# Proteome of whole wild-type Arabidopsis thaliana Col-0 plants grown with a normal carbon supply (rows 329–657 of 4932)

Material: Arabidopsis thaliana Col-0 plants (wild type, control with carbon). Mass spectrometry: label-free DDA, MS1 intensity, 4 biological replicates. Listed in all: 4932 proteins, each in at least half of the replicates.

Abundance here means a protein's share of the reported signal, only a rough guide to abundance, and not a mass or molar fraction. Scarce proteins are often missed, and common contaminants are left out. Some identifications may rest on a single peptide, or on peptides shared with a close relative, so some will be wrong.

TUBB9 (Tubulin beta-9 chain): 0.059%; At4g24830 (Argininosuccinate synthase, chloroplastic): 0.059%; MPPbeta (Probable mitochondrial-processing peptidase subunit beta, mitochondrial): 0.059%; RPN5A (26S proteasome non-ATPase regulatory subunit 12 homolog A): 0.058%; RPL3A (Large ribosomal subunit protein uL3c): 0.058%; OOP (Organellar oligopeptidase A, chloroplastic/mitochondrial): 0.058%; At1g20970 (Calponin-like domain protein): 0.057%; IMPA2 (Importin subunit alpha-2): 0.057%; DRT112 (Plastocyanin major isoform, chloroplastic): 0.057%; RPT5A (26S proteasome regulatory subunit 6A homolog A): 0.057%; ACBP6 (Acyl-CoA-binding domain-containing protein 6): 0.057%; ASP3 (Aspartate aminotransferase 3, chloroplastic): 0.057%; PAP13 (Probable plastid-lipid-associated protein 13, chloroplastic): 0.056%.
PAE1 (Proteasome subunit alpha type-5-A): 0.056%; RPS24B (Small ribosomal subunit protein eS24y): 0.056%; At2g37660 (Uncharacterized protein At2g37660, chloroplastic): 0.056%; AHB1 (Anaerobic nitrite reductase AHB1): 0.056%; ACCT2 (Acetyl-CoA acetyltransferase 2): 0.056%; AHA2 (ATPase 2, plasma membrane-type): 0.056%; CRT2 (Calreticulin-2): 0.055%; ADF3 (Actin-depolymerizing factor 3): 0.055%; ELF5A-2 (Eukaryotic translation initiation factor 5A-2): 0.055%; RPL24A (Large ribosomal subunit protein eL24z): 0.055%; At3g26450 (Major latex protein, putative): 0.055%; RPS16B (Small ribosomal subunit protein uS9y): 0.055%; ISPG (4-hydroxy-3-methylbut-2-en-1-yl diphosphate synthase (ferredoxin), chloroplastic): 0.055%.
ALATS (Alanine--tRNA ligase): 0.055%; VHA-E1 (V-type proton ATPase subunit E1): 0.055%; RPS27B (Small ribosomal subunit protein eS27y): 0.055%; TSB1 (Tryptophan synthase beta chain 1, chloroplastic): 0.054%; PHS1 (Alpha-glucan phosphorylase 1): 0.054%; CPX1 (Coproporphyrinogen-III oxidase 1, chloroplastic): 0.054%; RPS2A (Small ribosomal subunit protein uS5z): 0.054%; ALDH2B4 (Aldehyde dehydrogenase family 2 member B4, mitochondrial): 0.054%; BGLU23 (Beta-glucosidase 23): 0.053%; RPN2A (26S proteasome non-ATPase regulatory subunit 1 homolog A): 0.053%; RPL5 (Large ribosomal subunit protein uL5c): 0.053%; RPL28A (Large ribosomal subunit protein eL28z): 0.053%; PGI1 (Glucose-6-phosphate isomerase 1, chloroplastic): 0.053%.
PCK1 (Phosphoenolpyruvate carboxykinase (ATP) 1): 0.053%; At1g14810 (Semialdehyde dehydrogenase family protein): 0.052%; RPT3 (26S proteasome regulatory subunit 6B homolog): 0.052%; RPL7C (Large ribosomal subunit protein uL30x): 0.052%; RPL38A (Large ribosomal subunit protein eL38z/eL38y): 0.052%; FMOGS-OX3 (Flavin-containing monooxygenase FMO GS-OX3): 0.051%; PRF2 (Profilin-2): 0.051%; RPL6 (Large ribosomal subunit protein uL6c): 0.051%; PURA (Adenylosuccinate synthetase, chloroplastic): 0.051%; DJ1A (Protein DJ-1 homolog A): 0.051%; GDI1 (Guanosine nucleotide diphosphate dissociation inhibitor 1): 0.051%; KAS1 (3-oxoacyl-[acyl-carrier-protein] synthase I, chloroplastic): 0.051%; AT5G19820.1 (EMBRYO DEFECTIVE 2734, (karyopherin enabling the transport of the cytoplasmic HYL1): 0.051%.
RPS30A (Small ribosomal subunit protein eS30z/eS30y/eS30x): 0.051%; MAM1 (Methylthioalkylmalate synthase 1, chloroplastic): 0.051%; PYRE-F (Uridine 5'-monophosphate synthase): 0.051%; SUR1 (S-alkyl-thiohydroximate lyase SUR1): 0.051%; At1g03680 (Thioredoxin M1, chloroplastic): 0.051%; ACS (Acetyl-coenzyme A synthetase, chloroplastic/glyoxysomal): 0.05%; RPN6 (26S proteasome non-ATPase regulatory subunit 11 homolog): 0.05%; At2g21250 (NAD(P)-linked oxidoreductase superfamily protein): 0.05%; CP33 (RNA-binding protein CP33, chloroplastic): 0.05%; TIG (Trigger factor-like protein TIG, Chloroplastic): 0.05%; RPL11 (Large ribosomal subunit protein uL11c): 0.05%; AED3 (Aspartyl protease AED3): 0.05%; RPS10C (Small ribosomal subunit protein eS10x): 0.05%.
RPS20A (Small ribosomal subunit protein uS10z/uS10x): 0.049%; MPPalpha1 (Probable mitochondrial-processing peptidase subunit alpha-1, mitochondrial): 0.049%; GSTF7 (Glutathione S-transferase F7): 0.049%; PDH-E1 ALPHA (Pyruvate dehydrogenase E1 component subunit alpha-3, chloroplastic): 0.049%; APS4 (ATP sulfurylase 4, chloroplastic): 0.049%; PAG1 (Proteasome subunit alpha type-3): 0.049%; SAM1 (S-adenosylmethionine synthase 1): 0.048%; At1g74260 (Probable phosphoribosylformylglycinamidine synthase, chloroplastic/mitochondrial): 0.048%; At1g09640 (Probable elongation factor 1-gamma 1): 0.048%; RPL9 (Large ribosomal subunit protein bL9c): 0.047%; RACK1C (Small ribosomal subunit protein RACK1x): 0.047%; CCT1 (T-complex protein 1 subunit alpha): 0.047%; At3g62530 (Uncharacterized protein At3g62530): 0.047%.
VDAC3 (Mitochondrial outer membrane protein porin 3): 0.047%; NRS/ER (Bifunctional dTDP-4-dehydrorhamnose 3,5-epimerase/dTDP-4-dehydrorhamnose reductase): 0.047%; SDH (Sorbitol dehydrogenase): 0.046%; At3g13930 (Dihydrolipoyllysine-residue acetyltransferase component 2 of pyruvate dehydrogenase complex, mitochondrial): 0.046%; SUS1 (Sucrose synthase 1): 0.046%; At1g29470 (Probable methyltransferase PMT24): 0.046%; At3g23600 (Dienelactone hydrolase domain-containing protein): 0.046%; At5g63680 (Pyruvate kinase): 0.046%; PAA1 (Proteasome subunit alpha type-6-A): 0.045%; MOD1 (Enoyl-[acyl-carrier-protein] reductase [NADH], chloroplastic): 0.045%; At4g31480 (Coatomer subunit beta-1): 0.045%; HEMB1 (Delta-aminolevulinic acid dehydratase 1, chloroplastic): 0.045%; At4g10480 (Nascent polypeptide-associated complex subunit alpha-like protein 4): 0.045%.
At5g55070 (Dihydrolipoyllysine-residue succinyltransferase component of 2-oxoglutarate dehydrogenase complex 1, mitochondrial): 0.045%; ALDH2C4 (Aldehyde dehydrogenase family 2 member C4): 0.045%; NTF2B (Nuclear transport factor 2B): 0.044%; At5g40450 (Regulator of bulb biogenesis1): 0.044%; RPL10A (Large ribosomal subunit protein uL16z): 0.044%; PDX13 (Pyridoxal 5'-phosphate synthase subunit PDX1.3): 0.044%; NDPK2 (Nucleoside diphosphate kinase II, chloroplastic): 0.044%; GGP1 (Gamma-glutamyl peptidase 1): 0.044%; FAB2 (Stearoyl-[acyl-carrier-protein] 9-desaturase 7, chloroplastic): 0.044%; HSP70-7 (Heat shock 70 kDa protein 7, chloroplastic): 0.044%; GEP (Probable glutamyl endopeptidase, chloroplastic): 0.044%; BCA4 (Beta carbonic anhydrase 4): 0.044%; SOT18 (Cytosolic sulfotransferase 18): 0.044%.
AGT1 (Serine--glyoxylate aminotransferase): 0.043%; CP29A (29 kDa ribonucleoprotein, chloroplastic): 0.043%; APXS (L-ascorbate peroxidase S, chloroplastic/mitochondrial): 0.043%; PRXIIF (Peroxiredoxin-2F, mitochondrial): 0.043%; PXM16 (Insulin-degrading enzyme-like 1, peroxisomal): 0.043%; RPT1A (26S proteasome regulatory subunit 7 homolog A): 0.043%; BFRUCT3 (Acid beta-fructofuranosidase 3, vacuolar): 0.043%; GLYR1 (Glyoxylate/succinic semialdehyde reductase 1): 0.043%; PGIC (Glucose-6-phosphate isomerase, cytosolic): 0.043%; BCAT4 (Methionine aminotransferase BCAT4): 0.043%; SYNC1 (Asparagine--tRNA ligase, cytoplasmic 1): 0.042%; ALDH10A8 (Aminoaldehyde dehydrogenase ALDH10A8, chloroplastic): 0.042%; TS1 (Threonine synthase 1, chloroplastic): 0.042%.
At5g23830 (MD-2-related lipid-recognition domain-containing protein): 0.042%; CP29B (RNA-binding protein CP29B, chloroplastic): 0.042%; CPN10 (10 kDa chaperonin, mitochondrial): 0.042%; ENO1 (Enolase 1, chloroplastic): 0.042%; GRF9 (14-3-3-like protein GF14 mu): 0.042%; SPDSYN1 (Spermidine synthase 1): 0.041%; RPN7 (26S proteasome non-ATPase regulatory subunit 6 homolog): 0.041%; SBP2 (Selenium-binding protein 2): 0.041%; PYD1 (Dihydropyrimidine dehydrogenase (NADP(+)), chloroplastic): 0.041%; FUM1 (Fumarate hydratase 1, mitochondrial): 0.041%; RPS3A (Small ribosomal subunit protein uS3z): 0.041%; At5g26280 (AT5g26280/T19G15_130): 0.041%; CCT5 (T-complex protein 1 subunit epsilon): 0.041%.
ACLA-3 (ATP-citrate synthase alpha chain protein 3): 0.041%; EIF4A1 (Eukaryotic initiation factor 4A-1): 0.041%; At5g27470 (Serine--tRNA ligase, cytoplasmic): 0.041%; CINV1 (Alkaline/neutral invertase CINV1): 0.041%; PAD2 (Proteasome subunit alpha type-7-B): 0.041%; CSP41B (Chloroplast stem-loop binding protein of 41 kDa b, chloroplastic): 0.041%; HEME2 (Uroporphyrinogen decarboxylase 2, chloroplastic): 0.041%; At4g16260 (Probable glucan endo-1,3-beta-glucosidase At4g16260): 0.041%; RPT6A (26S proteasome regulatory subunit 8 homolog A): 0.041%; NAD-ME2 (NAD-dependent malic enzyme 2, mitochondrial): 0.04%; RPT2B (26S proteasome regulatory subunit 4 homolog B): 0.04%; RPL15 (Large ribosomal subunit protein uL15c): 0.04%; IDH5 (Isocitrate dehydrogenase [NAD] catalytic subunit 5, mitochondrial): 0.04%.
E1 ALPHA (Pyruvate dehydrogenase E1 component subunit alpha-1, mitochondrial): 0.04%; EMB2247 (Valine--tRNA ligase, chloroplastic/mitochondrial 2): 0.04%; CML14 (Probable calcium-binding protein CML14): 0.04%; AKHSDH1 (Bifunctional aspartokinase/homoserine dehydrogenase 1, chloroplastic): 0.04%; rps2 (Small ribosomal subunit protein uS2c): 0.04%; AKR2A (Ankyrin repeat domain-containing protein 2A): 0.04%; rps8 (Small ribosomal subunit protein uS8c): 0.04%; XYLA (Xylose isomerase): 0.04%; RPP1A (Large ribosomal subunit protein P1w): 0.04%; At1g52360 (Coatomer subunit beta'-2): 0.04%; TIF3A1 (Eukaryotic translation initiation factor 3 subunit A): 0.039%; CYP73A5 (Trans-cinnamate 4-monooxygenase): 0.039%; rps5 (Small ribosomal subunit protein uS5c): 0.039%.
RPL7AB (Large ribosomal subunit protein eL8y): 0.039%; GER3 (Germin-like protein subfamily 3 member 3): 0.039%; LTA2 (Dihydrolipoyllysine-residue acetyltransferase component 4 of pyruvate dehydrogenase complex, chloroplastic): 0.039%; RPS13 (Small ribosomal subunit protein uS13c): 0.039%; POP2 (Gamma-aminobutyrate transaminase POP2, mitochondrial): 0.039%; At1g60710 (Probable aldo-keto reductase 4): 0.039%; SFGH (S-formylglutathione hydrolase): 0.039%; At5g58330 (Malate dehydrogenase [NADP], chloroplastic): 0.039%; CPN10-2 (10 kDa chaperonin 2, chloroplastic): 0.039%; TIF3E1 (Eukaryotic translation initiation factor 3 subunit E): 0.039%; GAD1 (Glutamate decarboxylase 1): 0.039%; At1g18270 (Ketose-bisphosphate aldolase class-II family protein): 0.039%; GAPA2 (Glyceraldehyde-3-phosphate dehydrogenase GAPA2, chloroplastic): 0.039%.
rps7-A (Small ribosomal subunit protein uS7cz/uS7cy): 0.039%; SHM3 (Serine hydroxymethyltransferase 3, chloroplastic): 0.038%; APT1 (Adenine phosphoribosyltransferase 1, chloroplastic): 0.038%; RPL4 (Large ribosomal subunit protein uL4c): 0.038%; RPT4A (26S proteasome regulatory subunit 10B homolog A): 0.038%; NMT3 (Phosphoethanolamine N-methyltransferase 3): 0.038%; SSU1 (3-isopropylmalate dehydratase small subunit 1): 0.038%; BCAT3 (Branched-chain-amino-acid aminotransferase 3, chloroplastic): 0.038%; EMB1027 (Arginine--tRNA ligase, chloroplastic/mitochondrial): 0.038%; At5g10920 (Argininosuccinate lyase, chloroplastic): 0.038%; PGMP (Phosphoglucomutase, chloroplastic): 0.038%; RPL35A (Large ribosomal subunit protein uL29z): 0.038%; RPN11 (26S proteasome non-ATPase regulatory subunit 14 homolog): 0.038%.
PDIL1-4 (Protein disulfide isomerase-like 1-4): 0.038%; ALDH11A3 (NADP-dependent glyceraldehyde-3-phosphate dehydrogenase): 0.037%; BTR1 (Protein BTR1): 0.037%; CAP1 (Cyclase-associated protein 1): 0.037%; NIA2 (Nitrate reductase [NADH] 2): 0.037%; HACL (2-hydroxyacyl-CoA lyase): 0.037%; PORB (Protochlorophyllide reductase B, chloroplastic): 0.037%; SBP1 (Selenium-binding protein 1): 0.037%; RPS3AB (Small ribosomal subunit protein eS1y): 0.037%; PMM (Phosphomannomutase): 0.037%; RPS15A (Small ribosomal subunit protein uS19u): 0.037%; HS1 (Stress-response A/B barrel domain-containing protein HS1): 0.037%; CCH (Copper transport protein CCH): 0.037%.
TUBB8 (Tubulin beta-8 chain): 0.037%; G6PD2 (Glucose-6-phosphate 1-dehydrogenase 2, chloroplastic): 0.037%; TRXM2 (Thioredoxin M2, chloroplastic): 0.037%; GLDP2 (Glycine dehydrogenase (decarboxylating) 2, mitochondrial): 0.037%; PER32 (Peroxidase 32): 0.037%; RPS7A (Small ribosomal subunit protein eS7z): 0.037%; PBF1 (Proteasome subunit beta type-1): 0.036%; CGS1 (Cystathionine gamma-synthase 1, chloroplastic): 0.036%; At3g52300 (ATP synthase subunit d, mitochondrial): 0.036%; FQR1 (NAD(P)H dehydrogenase (quinone) FQR1): 0.036%; HISN4 (Imidazole glycerol phosphate synthase hisHF, chloroplastic): 0.036%; At2g44640 (Expressed protein): 0.036%; CBSX3 (CBS domain-containing protein CBSX3, mitochondrial): 0.036%.
PAB1 (Proteasome subunit alpha type-2-A): 0.036%; PSRP2 (Small ribosomal subunit protein cS22): 0.036%; At4g09670 (Uncharacterized oxidoreductase At4g09670): 0.036%; VHA-C (V-type proton ATPase subunit C): 0.035%; CLPP4 (ATP-dependent Clp protease proteolytic subunit 4, chloroplastic): 0.035%; GRXC2 (Glutaredoxin-C2): 0.035%; AT2G30200.1 (EMBRYO DEFECTIVE 3147, malonyl CoA-ACP malonyltransferase): 0.035%; FKBP62 (Peptidyl-prolyl cis-trans isomerase FKBP62): 0.035%; ACR11 (ACT domain-containing protein ACR11): 0.035%; PDIL2-1 (Protein disulfide-isomerase like 2-1): 0.035%; MTHFR2 (Methylenetetrahydrofolate reductase (NADH) 2): 0.035%; At5g06290 (2-Cys peroxiredoxin BAS1-like, chloroplastic): 0.035%; CYS6 (Cysteine proteinase inhibitor 6): 0.035%.
At2g25970 (K Homology domain-containing protein): 0.035%; At2g35040 (MGS-like domain-containing protein): 0.035%; ALDH7B4 (Aldehyde dehydrogenase family 7 member B4): 0.035%; AT5G36700.1 (2-phosphoglycolate phosphatase 1): 0.035%; GSTL3 (Glutathione S-transferase L3): 0.035%; RGGC (RGG repeats nuclear RNA binding protein C): 0.035%; At3g24170 (Glutathione reductase, cytosolic): 0.035%; At1g66430 (Probable fructokinase-6, chloroplastic): 0.034%; RPN12A (26S proteasome non-ATPase regulatory subunit 8 homolog A): 0.034%; At4g22670 (FAM10 family protein At4g22670): 0.034%; CAC3 (Acetyl-coenzyme A carboxylase carboxyl transferase subunit alpha, chloroplastic): 0.034%; GLPK (Glycerol kinase): 0.034%; EMB3003 (Dihydrolipoyllysine-residue acetyltransferase component 5 of pyruvate dehydrogenase complex, chloroplastic): 0.034%.
PBA1 (Proteasome subunit beta type-6): 0.034%; DHQS (3-dehydroquinate synthase, chloroplastic): 0.034%; PBD2 (Proteasome subunit beta type-2-B): 0.034%; AIP1-2 (Actin-interacting protein 1-2): 0.034%; At1g12230 (transaldolase): 0.034%; At4g15390 (HSR201 like protein): 0.034%; GPX2 (Probable glutathione peroxidase 2): 0.034%; CAD9 (Probable cinnamyl alcohol dehydrogenase 9): 0.034%; NAP1;2 (Nucleosome assembly protein 1;2): 0.034%; LFNR1 (Ferredoxin--NADP reductase, leaf isozyme 1, chloroplastic): 0.034%; PRF1 (Profilin-1): 0.034%; CARA (Carbamoyl phosphate synthase small chain, chloroplastic): 0.033%; ACX1 (Peroxisomal acyl-coenzyme A oxidase 1): 0.033%.
CRT1 (Calreticulin-1): 0.033%; WIN1 (Acetylornithine aminotransferase, chloroplastic/mitochondrial): 0.033%; RPS28A (Small ribosomal subunit protein eS28z/eS28y): 0.033%; CLPP5 (ATP-dependent Clp protease proteolytic subunit 5, chloroplastic): 0.033%; IPMS1 (2-isopropylmalate synthase 1, chloroplastic): 0.033%; AT4G36420.1: 0.033%; IDH1 (Isocitrate dehydrogenase [NAD] regulatory subunit 1, mitochondrial): 0.033%; At2g45300 (3-phosphoshikimate 1-carboxyvinyltransferase, chloroplastic): 0.033%; RPS24A (Small ribosomal subunit protein eS24z): 0.033%; MP3 (Probable steroid-binding protein 3): 0.033%; At3g08740 (Elongation factor P (EF-P) family protein): 0.033%; GLN1-3 (Glutamine synthetase cytosolic isozyme 1-3): 0.032%; UMK3 (UMP-CMP kinase 3): 0.032%.
GAPCP1 (Glyceraldehyde-3-phosphate dehydrogenase GAPCP1, chloroplastic): 0.032%; LPD2 (Dihydrolipoyl dehydrogenase 2, chloroplastic): 0.032%; At5g02240 (Uncharacterized protein At5g02240): 0.032%; RPP2A (Large ribosomal subunit protein P2z): 0.032%; SEC31B (Protein transport protein SEC31 homolog B): 0.032%; rpl14 (Large ribosomal subunit protein uL14c): 0.032%; CPN60B1 (Chaperonin 60 subunit beta 1, chloroplastic): 0.032%; RIDA (Reactive Intermediate Deaminase A, chloroplastic): 0.032%; ATX1 (Copper transport protein ATX1): 0.032%; TIF3B1 (Eukaryotic translation initiation factor 3 subunit B): 0.032%; PPDK (Pyruvate, phosphate dikinase 1, chloroplastic): 0.032%; PME18 (Pectinesterase/pectinesterase inhibitor 18): 0.031%; CAD4 (Cinnamyl alcohol dehydrogenase 4): 0.031%.
PAC1 (Proteasome subunit alpha type-4-A): 0.031%; ADK2 (Adenosine kinase 2): 0.031%; GSH2 (Glutathione synthetase, chloroplastic): 0.031%; AT1G29250.1 (INVOLVED IN rRNA PROCESSING 5): 0.031%; HSP70-10 (Heat shock 70 kDa protein 10, mitochondrial): 0.031%; NUDT3 (Nudix hydrolase 3): 0.031%; RPL10AB (Large ribosomal subunit protein uL1y): 0.031%; CHLP (Geranylgeranyl diphosphate reductase, chloroplastic): 0.031%; PAF1 (Proteasome subunit alpha type-1-A): 0.031%; PER22 (Peroxidase 22): 0.031%; TWN2 (Valine--tRNA ligase, mitochondrial 1): 0.031%; RPL36C (Large ribosomal subunit protein eL36x): 0.031%; PAB4 (Polyadenylate-binding protein 4): 0.031%.
GRF4 (14-3-3-like protein GF14 phi): 0.031%; TIC110 (Protein TIC110, chloroplastic): 0.031%; ALDH12A1 (Delta-1-pyrroline-5-carboxylate dehydrogenase 12A1, mitochondrial): 0.031%; TIF3I1 (Eukaryotic translation initiation factor 3 subunit I): 0.031%; PDIL1-2 (Protein disulfide isomerase-like 1-2): 0.031%; PYRB (Aspartate carbamoyltransferase, chloroplastic): 0.03%; RPS19C (Small ribosomal subunit protein eS19x): 0.03%; At1g19130 (RmlC-like jelly roll fold protein): 0.03%; TGG2 (Myrosinase 2): 0.03%; EIF(ISO)4G1 (Eukaryotic translation initiation factor isoform 4G-1): 0.03%; PRS4 (Ribose-phosphate pyrophosphokinase 4): 0.03%; LHCB5 (Chlorophyll a-b binding protein CP26, chloroplastic): 0.03%; UGE1 (Bifunctional UDP-glucose 4-epimerase and UDP-xylose 4-epimerase 1): 0.03%.
CAD5 (Cinnamyl alcohol dehydrogenase 5): 0.03%; RPL19C (Large ribosomal subunit protein eL19y): 0.03%; PGD1 (6-phosphogluconate dehydrogenase, decarboxylating 1, chloroplastic): 0.029%; At1g21440 (At1g21440): 0.029%; GSTU1 (Glutathione S-transferase U1): 0.029%; At2g19940 (Probable N-acetyl-gamma-glutamyl-phosphate reductase, chloroplastic): 0.029%; PBB2 (Proteasome subunit beta type-7-B): 0.029%; DTC (Mitochondrial dicarboxylate/tricarboxylate transporter DTC): 0.029%; PER34 (Peroxidase 34): 0.029%; STR1 (Thiosulfate/3-mercaptopyruvate sulfurtransferase 1, mitochondrial): 0.029%; PP2AA1 (Serine/threonine-protein phosphatase 2A 65 kDa regulatory subunit A alpha isoform): 0.029%; STIC2 (Nucleoid-associated protein At2g24020, chloroplastic): 0.029%; UBP12 (Ubiquitin C-terminal hydrolase 12): 0.029%.
At5g43830 (DUF3700 domain-containing protein): 0.029%; ERD14 (Dehydrin ERD14): 0.028%; UP3 (Stress-response A/B barrel domain-containing protein UP3): 0.028%; RANBP1A (Ran-binding protein 1 homolog a): 0.028%; AKR4C8 (Aldo-keto reductase family 4 member C8): 0.028%; CYOP (Probable cytosolic oligopeptidase A): 0.028%; CHC2 (Clathrin heavy chain 2): 0.028%; SSU3 (3-isopropylmalate dehydratase small subunit 3): 0.028%; TIF3F1 (Eukaryotic translation initiation factor 3 subunit F): 0.028%; LTA3 (Dihydrolipoyllysine-residue acetyltransferase component 1 of pyruvate dehydrogenase complex, mitochondrial): 0.028%; PED1 (3-ketoacyl-CoA thiolase 2, peroxisomal): 0.028%; DAPF (Diaminopimelate epimerase, chloroplastic): 0.028%; MSD1 (Superoxide dismutase [Mn] 1, mitochondrial): 0.028%.
TSN1 (Ribonuclease TUDOR 1): 0.028%; ARP7 (Actin-related protein 7): 0.028%; RBG2 (Glycine-rich RNA-binding protein 2, mitochondrial): 0.028%; RPP3B (Large ribosomal subunit protein P3y): 0.028%.